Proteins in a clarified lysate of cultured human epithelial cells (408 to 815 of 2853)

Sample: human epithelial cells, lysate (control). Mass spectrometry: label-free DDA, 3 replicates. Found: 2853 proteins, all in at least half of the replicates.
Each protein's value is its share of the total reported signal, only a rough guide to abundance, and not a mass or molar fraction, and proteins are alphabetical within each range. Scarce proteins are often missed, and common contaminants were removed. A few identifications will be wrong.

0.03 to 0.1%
symbol	protein name
ACOT7	Cytosolic acyl coenzyme A thioester hydrolase
ACOT9	Acyl-coenzyme A thioesterase 9, mitochondrial
ACSL4	Long-chain-fatty-acid--CoA ligase 4
ACTL6A	Actin-like protein 6A
AK1	Adenylate kinase isoenzyme 1
ALDH9A1	4-trimethylaminobutyraldehyde dehydrogenase
ANXA11	Annexin A11
ANXA3	Annexin A3
AP2A1	AP-2 complex subunit alpha-1
APMAP	Adipocyte plasma membrane-associated protein
APRT	Adenine phosphoribosyltransferase
ARF1/ARF3	ADP-ribosylation factor 1
ASS1	Argininosuccinate synthase
ATL3	Atlastin-3
ATP2A2	Sarcoplasmic/endoplasmic reticulum calcium ATPase 2
B4DLN1	cDNA FLJ60124, highly similar to Mitochondrial dicarboxylate carrier
BAG3	BAG family molecular chaperone regulator 3
BCAP31	B-cell receptor-associated protein 31
BCL2L13	Bcl-2-like protein 13
BCLAF1	Bcl-2-associated transcription factor 1
BOP1	Ribosome biogenesis protein BOP1
BSG	Basigin
CAB39	Calcium-binding protein 39
CACYBP	Calcyclin-binding protein
CAND1	Cullin-associated NEDD8-dissociated protein 1
CAV1	Caveolin-1
CBX3	Chromobox protein homolog 3
CCAR2	Cell cycle and apoptosis regulator protein 2
CCT8	T-complex protein 1 subunit theta
CDC42	Cell division control protein 42 homolog
CKMT1A	Creatine kinase U-type, mitochondrial
CLTA	Clathrin light chain A
CLUH	Clustered mitochondria protein homolog
CNBP	CCHC-type zinc finger nucleic acid binding protein
CNDP2	Cytosolic non-specific dipeptidase
COMT	Catechol O-methyltransferase
COX4I1	Cytochrome c oxidase subunit 4 isoform 1, mitochondrial
CPNE1	Copine-1
CSE1L	Exportin-2
CSNK2A1/CSNK2A3	Casein kinase II subunit alpha
CSNK2B	Casein kinase II subunit beta
CSTB	Cystatin-B
CUTA	Protein CutA
CYB5R3	NADH-cytochrome b5 reductase 3
CYC1	Cytochrome c1, heme protein, mitochondrial
DDB1	DNA damage-binding protein 1
DDX19A	ATP-dependent RNA helicase DDX19A
DDX21	Nucleolar RNA helicase 2
DHX15	ATP-dependent RNA helicase DHX15
DIAPH1	Protein diaphanous homolog 1
DNAJA1	DnaJ homolog subfamily A member 1
DNAJC9	DnaJ homolog subfamily C member 9
DOCK7	Dedicator of cytokinesis protein 7
DPP3	Dipeptidyl peptidase 3
DSTN	Destrin
EDC3	Enhancer of mRNA-decapping protein 3
EFTUD2	116 kDa U5 small nuclear ribonucleoprotein component
EHD1	EH domain-containing protein 1
EIF1	Eukaryotic translation initiation factor 1
EIF2S1	Eukaryotic translation initiation factor 2 subunit 1
EIF2S2	Eukaryotic translation initiation factor 2 subunit 2
EIF2S3/EIF2S3B	Eukaryotic translation initiation factor 2 subunit 3
EIF3F	Eukaryotic translation initiation factor 3 subunit F
EIF5	Eukaryotic translation initiation factor 5
ELAVL1	ELAV-like protein 1
EPHX1	Epoxide hydrolase 1
ERH	Enhancer of rudimentary homolog
ERO1A	ERO1-like protein alpha
ERP29	Endoplasmic reticulum resident protein 29
ERP44	Endoplasmic reticulum resident protein 44
FAHD1	Oxaloacetate tautomerase FAHD1, mitochondrial
FKBP11	Peptidyl-prolyl cis-trans isomerase FKBP11
FKBP3	Peptidyl-prolyl cis-trans isomerase FKBP3
GALE	UDP-glucose 4-epimerase
GALK1	Galactokinase
GALM	Galactose mutarotase
GBP1	Guanylate-binding protein 1
GLOD4	Glyoxalase domain-containing protein 4
GNB1	Guanine nucleotide-binding protein G(I)/G(S)/G(T) subunit beta-1
GNPDA1	Glucosamine-6-phosphate deaminase 1
GOT1	Aspartate aminotransferase, cytoplasmic
GRSF1	G-rich sequence factor 1
GSPT1	Eukaryotic peptide chain release factor GTP-binding subunit ERF3A
GTF2I	General transcription factor II-I
H1-5	Histone H1.5
H2AX/H2AC21/H2AC1	Histone H2AX
H4C1	Histone H4
HADHB	Trifunctional enzyme subunit beta, mitochondrial
HDLBP	Vigilin
HINT2	Adenosine 5'-monophosphoramidase HINT2
HLA-A	HLA class I histocompatibility antigen, A alpha chain
HMBS	Porphobilinogen deaminase
HNRNPA0	Heterogeneous nuclear ribonucleoprotein A0
HNRNPAB	Heterogeneous nuclear ribonucleoprotein A/B
HNRNPF	Heterogeneous nuclear ribonucleoprotein F
HNRNPUL2	Heterogeneous nuclear ribonucleoprotein U-like protein 2
HSPB6	Heat shock protein beta-6
HSPBP1	Hsp70-binding protein 1
HUWE1	E3 ubiquitin-protein ligase HUWE1
IARS1	Isoleucine--tRNA ligase, cytoplasmic
IARS2	Isoleucine--tRNA ligase, mitochondrial
IDH3A	Isocitrate dehydrogenase [NAD] subunit alpha, mitochondrial
ILF2	Interleukin enhancer-binding factor 2
IMMT	MICOS complex subunit MIC60
IMPA1	Inositol monophosphatase 1
INF2	Inverted formin-2
IPO4	Importin-4
IPO7	Importin-7
ITPA	Inosine triphosphate pyrophosphatase
IVD	Isovaleryl-CoA dehydrogenase, mitochondrial
KARS1	Lysine--tRNA ligase
KATNAL2	Katanin p60 ATPase-containing subunit A-like 2
KHSRP	Far upstream element-binding protein 2
LMNB2	Lamin-B2
LSM7	U6 snRNA-associated Sm-like protein LSm7
MAP2K2	Dual specificity mitogen-activated protein kinase kinase 2
MARCKS	Myristoylated alanine-rich C-kinase substrate
MARCKSL1	MARCKS-related protein
MCAT	Malonyl-CoA-acyl carrier protein transacylase, mitochondrial
ME2	NAD-dependent malic enzyme, mitochondrial
MEMO1	Protein MEMO1
MT-CO2	Cytochrome c oxidase subunit 2
MTA2	Metastasis-associated protein MTA2
MTPN	Myotrophin
MYO1C	Unconventional myosin-Ic
NAP1L1	Nucleosome assembly protein 1-like 1
NASP	Nuclear autoantigenic sperm protein
NDUFAB1	Acyl carrier protein, mitochondrial
NME1	Nucleoside diphosphate kinase A
NOLC1	Nucleolar and coiled-body phosphoprotein 1
NOMO2/NOMO3/NOMO1	BOS complex subunit NOMO2
NONO	Non-POU domain-containing octamer-binding protein
NSFL1C	NSFL1 cofactor p47
NSUN2	RNA cytosine C(5)-methyltransferase NSUN2
NUTF2	Nuclear transport factor 2
OAT	Ornithine aminotransferase, mitochondrial
PABPC4	Polyadenylate-binding protein 4
PAFAH1B2	Platelet-activating factor acetylhydrolase IB subunit alpha2
PARP1	Poly [ADP-ribose] polymerase 1
PCMT1	Protein-L-isoaspartate(D-aspartate) O-methyltransferase
PCNA	Proliferating cell nuclear antigen
PDIA4	Protein disulfide-isomerase A4
PDLIM1	PDZ and LIM domain protein 1
PEBP1	Phosphatidylethanolamine-binding protein 1
PFKP	ATP-dependent 6-phosphofructokinase, platelet type
PGLS	6-phosphogluconolactonase
PITRM1	Presequence protease, mitochondrial
PLEC	Plectin
POLDIP2	Polymerase delta-interacting protein 2
POR	NADPH--cytochrome P450 reductase
PPM1G	Protein phosphatase 1G
PRDX2	Peroxiredoxin-2
PRDX3	Thioredoxin-dependent peroxide reductase, mitochondrial
PRDX4	Peroxiredoxin-4
PRPF19	Pre-mRNA-processing factor 19
PRPF8	Pre-mRNA-processing-splicing factor 8
PSAP	Prosaposin
PSAT1	Phosphoserine aminotransferase
PSMA5	Proteasome subunit alpha type-5
PSMB2	Proteasome subunit beta type-2
PSMB6	Proteasome subunit beta type-6
PSMB7	Proteasome subunit beta type-7
PSMC6	26S proteasome regulatory subunit 10B
PSMD11	26S proteasome non-ATPase regulatory subunit 11
PSMD13	26S proteasome non-ATPase regulatory subunit 13
PSMD2	26S proteasome non-ATPase regulatory subunit 2
PSMD4	26S proteasome non-ATPase regulatory subunit 4
PSMD8	26S proteasome non-ATPase regulatory subunit 8
PSPC1	Paraspeckle component 1
PTCD1	Pentatricopeptide repeat-containing protein 1, mitochondrial
PXN	Paxillin
PYGB	Glycogen phosphorylase, brain form
RAB6A	Ras-related protein Rab-6A
RAB7A	Ras-related protein Rab-7a
RAC1/RAC3	Ras-related C3 botulinum toxin substrate 1
RARS1	Arginine--tRNA ligase, cytoplasmic
RAVER1	Ribonucleoprotein PTB-binding 1
RBMX/RBMXL1	RNA-binding motif protein, X chromosome
RCN1	Reticulocalbin-1
RHOA/RHOC	Transforming protein RhoA
RPA2	Replication protein A 32 kDa subunit
RPL19	Large ribosomal subunit protein eL19
RPL24	Large ribosomal subunit protein eL24
RPL32	Large ribosomal subunit protein eL32
RPL36	Large ribosomal subunit protein eL36
RPL36AL	Ribosomal protein eL42-like
RPS12	Small ribosomal subunit protein eS12
RPS21	Small ribosomal subunit protein eS21
RSL1D1	Ribosomal L1 domain-containing protein 1
RTN4	Reticulon-4
S100A16	Protein S100-A16
SARS1	Serine--tRNA ligase, cytoplasmic
SDHA	Succinate dehydrogenase [ubiquinone] flavoprotein subunit, mitochondrial
SEC23A	Protein transport protein Sec23A
SEPTIN10	Septin-10
SEPTIN2	Septin-2
SF1	Splicing factor 1
SF3A3	Splicing factor 3A subunit 3
SF3B1	Splicing factor 3B subunit 1
SF3B3	Splicing factor 3B subunit 3
SKP1	S-phase kinase-associated protein 1
SLIRP	SRA stem-loop-interacting RNA-binding protein, mitochondrial
SND1	Staphylococcal nuclease domain-containing protein 1
SNRNP200	U5 small nuclear ribonucleoprotein 200 kDa helicase
SNRPA1	U2 small nuclear ribonucleoprotein A'
SNRPD2	Small nuclear ribonucleoprotein Sm D2
SNRPE	Small nuclear ribonucleoprotein E
SPATS2L	SPATS2-like protein
SPC24	Kinetochore protein Spc24
SRSF2	Serine/arginine-rich splicing factor 2
SRSF3	Serine/arginine-rich splicing factor 3
SRSF7	Serine/arginine-rich splicing factor 7
SRXN1	Sulfiredoxin-1
SSB	Lupus La protein
SSRP1	FACT complex subunit SSRP1
ST13/ST13P4/ST13P5	Hsc70-interacting protein
SUMF2	Inactive C-alpha-formylglycine-generating enzyme 2
SURF4	Surfeit locus protein 4
TARS1	Threonine--tRNA ligase 1, cytoplasmic
TBCA	Tubulin-specific chaperone A
TCP1	T-complex protein 1 subunit alpha
TMED10	Transmembrane emp24 domain-containing protein 10
TOMM70	Mitochondrial import receptor subunit TOM70
TRIM47	E3 ubiquitin-protein ligase TRIM47
TRIP6	Thyroid receptor-interacting protein 6
TRMT112	Multifunctional methyltransferase subunit TRM112-like protein
TTN	Titin
U2AF1	Splicing factor U2AF 35 kDa subunit
U2AF2	Splicing factor U2AF 65 kDa subunit
UBE2C	Ubiquitin-conjugating enzyme E2 C
UBE2M	NEDD8-conjugating enzyme Ubc12
UGDH	UDP-glucose 6-dehydrogenase
UQCRFS1/UQCRFS1P1	Cytochrome b-c1 complex subunit Rieske, mitochondrial
USP14	Ubiquitin carboxyl-terminal hydrolase 14
USP5	Ubiquitin carboxyl-terminal hydrolase 5
VARS1	Valine--tRNA ligase
VAT1	Synaptic vesicle membrane protein VAT-1 homolog
VBP1	Prefoldin subunit 3
VDAC2	Non-selective voltage-gated ion channel VDAC2
VPS35	Vacuolar protein sorting-associated protein 35
WDR1	WD repeat-containing protein 1
YARS1	Tyrosine--tRNA ligase, cytoplasmic
ZYX	Zyxin

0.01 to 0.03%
symbol	protein
ACAA1	3-ketoacyl-CoA thiolase, peroxisomal
ADSL	Adenylosuccinate lyase
ADSS2	Adenylosuccinate synthetase isozyme 2
AIMP2	Aminoacyl tRNA synthase complex-interacting multifunctional protein 2
AIP	AH receptor-interacting protein
AK2	Adenylate kinase 2, mitochondrial
AK4	Adenylate kinase 4, mitochondrial
ALCAM	CD166 antigen
ARHGAP5	Rho GTPase-activating protein 5
ARMC1	Armadillo repeat-containing protein 1
ARPC3	Actin-related protein 2/3 complex subunit 3
ARPC5L	Actin-related protein 2/3 complex subunit 5-like protein
ASNS	Asparagine synthetase [glutamine-hydrolyzing]
ATP1B3	Sodium/potassium-transporting ATPase subunit beta-3
ATP5IF1	ATPase inhibitor, mitochondrial
ATP6V1A	V-type proton ATPase catalytic subunit A
AUP1	Lipid droplet-regulating VLDL assembly factor AUP1
B2M	Beta-2-microglobulin
BRIX1	Ribosome biogenesis protein BRX1 homolog
BUB3	Mitotic checkpoint protein BUB3
CALD1	Caldesmon
CAST	Calpastatin
CKAP4	Cytoskeleton-associated protein 4
CLNS1A	Methylosome subunit pICln
COPA	Coatomer subunit alpha
COPB2	Coatomer subunit beta'
COPS2	COP9 signalosome complex subunit 2
CORO1C	Coronin-1C
CREBBP/EP300	CREB-binding protein
CSRP1	Cysteine and glycine-rich protein 1
CTSD	Cathepsin D
DARS1	Aspartate--tRNA ligase, cytoplasmic
DAZAP1	DAZ-associated protein 1
DDOST	Dolichyl-diphosphooligosaccharide--protein glycosyltransferase 48 kDa subunit
DLAT	Dihydrolipoyllysine-residue acetyltransferase component of pyruvate dehydrogenase complex, mitochondrial
DLST	Dihydrolipoyllysine-residue succinyltransferase component of 2-oxoglutarate dehydrogenase complex, mitochondrial
DPY30	Protein dpy-30 homolog
DUT	Deoxyuridine 5'-triphosphate nucleotidohydrolase, mitochondrial
DYNLL1	Dynein light chain 1, cytoplasmic
DYNLRB1/DYNLRB2	Dynein light chain roadblock-type 1
ECI1	Enoyl-CoA delta isomerase 1, mitochondrial
EIF2B1	Translation initiation factor eIF2B subunit alpha
EIF3E	Eukaryotic translation initiation factor 3 subunit E
EIF3G	Eukaryotic translation initiation factor 3 subunit G
EIF3H	Eukaryotic translation initiation factor 3 subunit H
EIF4G1	Eukaryotic translation initiation factor 4 gamma 1
EMD	Emerin
ENAH	Protein enabled homolog
ENO2	Gamma-enolase
EPN1	Epsin-1
ETFA	Electron transfer flavoprotein subunit alpha, mitochondrial
FADD	FAS-associated death domain protein
FKBP4	Peptidyl-prolyl cis-trans isomerase FKBP4
GALNT2	Polypeptide N-acetylgalactosaminyltransferase 2
GART	Trifunctional purine biosynthetic protein adenosine-3
GCN1	Stalled ribosome sensor GCN1
GET3	ATPase GET3
GFM1	Elongation factor G, mitochondrial
GIGYF2	GRB10-interacting GYF protein 2
GLO1	Lactoylglutathione lyase
GLS	Glutaminase kidney isoform, mitochondrial
GMPS	GMP synthase [glutamine-hydrolyzing]
GNAI2	Guanine nucleotide-binding protein G(i) subunit alpha-2
GNAS	Guanine nucleotide-binding protein G(s) subunit alpha isoforms XLas
GPX1	Glutathione peroxidase 1
GRHPR	Glyoxylate reductase/hydroxypyruvate reductase
GRN	Progranulin
HACD3	Very-long-chain (3R)-3-hydroxyacyl-CoA dehydratase 3
HINT1	Adenosine 5'-monophosphoramidase HINT1
HMGB3	High mobility group protein B3
HNRNPUL1	Heterogeneous nuclear ribonucleoprotein U-like protein 1
HPRT1	Hypoxanthine-guanine phosphoribosyltransferase
HSD17B10	3-hydroxyacyl-CoA dehydrogenase type-2
HSD17B4	Peroxisomal multifunctional enzyme type 2
HSPA4L	Heat shock 70 kDa protein 4L
IMPDH1	Inosine-5'-monophosphate dehydrogenase 1
IPO8	Importin-8
KHDRBS1	KH domain-containing, RNA-binding, signal transduction-associated protein 1
KTN1	Kinectin
LARP1	La-related protein 1
LTA4H	Leukotriene A-4 hydrolase
LYPLA1	Acyl-protein thioesterase 1
MAP1B	Microtubule-associated protein 1B
MAPRE1	Microtubule-associated protein RP/EB family member 1
MBOAT7	Membrane-bound acylglycerophosphatidylinositol O-acyltransferase MBOAT7
MCM2	DNA replication licensing factor MCM2
MCM3	DNA replication licensing factor MCM3
MCM5	DNA replication licensing factor MCM5
MCU	Calcium uniporter protein, mitochondrial
MRPS17	Small ribosomal subunit protein uS17m
MRPS22	Small ribosomal subunit protein mS22
MSH6	DNA mismatch repair protein Msh6
MYDGF	Myeloid-derived growth factor
MYL9	Myosin regulatory light polypeptide 9
MYOF	Myoferlin
NAA15	N-alpha-acetyltransferase 15, NatA auxiliary subunit
NDRG1	Protein NDRG1
NDUFA9	NADH dehydrogenase [ubiquinone] 1 alpha subcomplex subunit 9, mitochondrial
NECAP2	Adaptin ear-binding coat-associated protein 2
NIPSNAP1	Protein NipSnap homolog 1
NIT2	Omega-amidase NIT2
NT5DC1	5'-nucleotidase domain-containing protein 1
NUBP2	Cytosolic Fe-S cluster assembly factor NUBP2
NUDC	Nuclear migration protein nudC
OLA1	Obg-like ATPase 1
PAK2	Serine/threonine-protein kinase PAK 2
PDCD5	Programmed cell death protein 5
PDCD6	Programmed cell death protein 6
PDCD6IP	Programmed cell death 6-interacting protein
PDE12	2',5'-phosphodiesterase 12
PDHB	Pyruvate dehydrogenase E1 component subunit beta, mitochondrial
PGD	6-phosphogluconate dehydrogenase, decarboxylating
PGP	Glycerol-3-phosphate phosphatase
PLOD2	Procollagen-lysine,2-oxoglutarate 5-dioxygenase 2
POTEE/POTEF/POTEI/…	POTE ankyrin domain family member E
PPM1F	Protein phosphatase 1F
PPP2R5C	Serine/threonine-protein phosphatase 2A 56 kDa regulatory subunit gamma isoform
PRKAR1A	cAMP-dependent protein kinase type I-alpha regulatory subunit
PRMT5	Protein arginine N-methyltransferase 5
PSMC2	26S proteasome regulatory subunit 7
PSPH	Phosphoserine phosphatase
PTGES2	Prostaglandin E synthase 2
PUF60	Poly(U)-binding-splicing factor PUF60
PURB	Transcriptional regulator protein Pur-beta
PYGL	Glycogen phosphorylase, liver form
QARS1	Glutamine--tRNA ligase
RAB11B/RAB11A	Ras-related protein Rab-11B
RAD23B	UV excision repair protein RAD23 homolog B
RBBP4	Histone-binding protein RBBP4
RPAP1	RNA polymerase II-associated protein 1
RPL18A	Large ribosomal subunit protein eL20
RPL31	Large ribosomal subunit protein eL31
RPS15A	Small ribosomal subunit protein uS8
RTCB	RNA-splicing ligase RtcB homolog
RUVBL2	RuvB-like 2
SAR1B	Small COPII coat GTPase SAR1B
SCCPDH	Saccharopine dehydrogenase-like oxidoreductase
SEC31A	Protein transport protein Sec31A
SEPTIN9	Septin-9
SERF2	Small EDRK-rich factor 2
SFXN1	Sideroflexin-1
SMC2	Structural maintenance of chromosomes protein 2
SNRPF	Small nuclear ribonucleoprotein F
SNW1	SNW domain-containing protein 1
SORD	Sorbitol dehydrogenase
SPTBN1	Spectrin beta chain, non-erythrocytic 1
SRP14	Signal recognition particle 14 kDa protein
SRP9	Signal recognition particle 9 kDa protein
STOML2	Stomatin-like protein 2, mitochondrial
SYAP1	Synapse-associated protein 1
SYMPK	Symplekin
TCERG1	Transcription elongation regulator 1
TFG	Protein TFG
TGFBI	Transforming growth factor-beta-induced protein ig-h3
TNPO1	Transportin-1
TOMM40	Mitochondrial import receptor subunit TOM40 homolog
TPR	Nucleoprotein TPR
TPT1	Translationally-controlled tumor protein
TRIR	Telomerase RNA component interacting RNase
TSFM	Elongation factor Ts, mitochondrial
TUBG1/TUBG2	Tubulin gamma-1 chain
UBA3	NEDD8-activating enzyme E1 catalytic subunit
UBXN1	UBX domain-containing protein 1
UFM1	Ubiquitin-fold modifier 1
UGP2	UTP--glucose-1-phosphate uridylyltransferase